Title: Homo sapiens Photoreceptor cilium actin regulator (PCARE) [A6NGG8]

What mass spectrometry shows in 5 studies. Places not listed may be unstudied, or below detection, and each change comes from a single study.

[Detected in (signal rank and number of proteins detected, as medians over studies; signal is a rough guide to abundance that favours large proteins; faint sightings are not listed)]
skeletal muscle  rank 2500 of 3600 (2 studies, 1500 to 3500)
D283 Med cells  rank 4400 of 9600 (1 study)

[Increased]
day 60 vs day 5 of maturation, wild type, in human iPSC-derived cardiomyocytes: quantified only in WT day 60 flat (n=3)
day 60 vs day 5 of maturation, cTnC D65A mutant, in human iPSC-derived cardiomyocytes: quantified only in D65A day 60 flat (n=3)

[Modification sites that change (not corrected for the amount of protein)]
S658 phosphorylation (A6NGG8): Prostetin (250 nM, 1 h) vs DMSO, both stimulated with bFGF, in human D425 medulloblastoma cells: 1.4x lower (n=3)